Title: ATP synthase subunit d, mitochondrial (ATP7) in Candida albicans

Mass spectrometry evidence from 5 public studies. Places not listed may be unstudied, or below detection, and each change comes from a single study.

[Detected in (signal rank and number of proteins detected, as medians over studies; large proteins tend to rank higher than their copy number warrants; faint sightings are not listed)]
* cultured cells  no. 370 of 3600 (3 studies, 150 to 450)
* bone marrow-derived macrophages (Mus musculus with Candida albicans)  no. 710 of 9300 (1 study)

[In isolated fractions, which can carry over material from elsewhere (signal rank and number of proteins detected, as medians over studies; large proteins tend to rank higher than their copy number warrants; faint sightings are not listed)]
* cultured cells, mitochondria  no. 94 of 2000 (1 study)